## SPAC694.02 – Uncharacterized helicase C694.02 in Schizosaccharomyces pombe

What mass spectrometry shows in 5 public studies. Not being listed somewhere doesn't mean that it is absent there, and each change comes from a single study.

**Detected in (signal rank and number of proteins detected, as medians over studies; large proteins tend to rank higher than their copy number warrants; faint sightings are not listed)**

- cultured cells  #290 of 1800 (4 studies, 110 to 680)

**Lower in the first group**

- Schizosaccharomyces pombe whole-cell lysates | phosphate-free medium for 8 h vs before starvation | 1.4x
- Schizosaccharomyces pombe whole-cell lysates | phosphate-free medium for 12 h vs before starvation | 1.5x
- Schizosaccharomyces pombe whole-cell lysates | phosphate-free medium for 24 h vs before starvation | 1.7x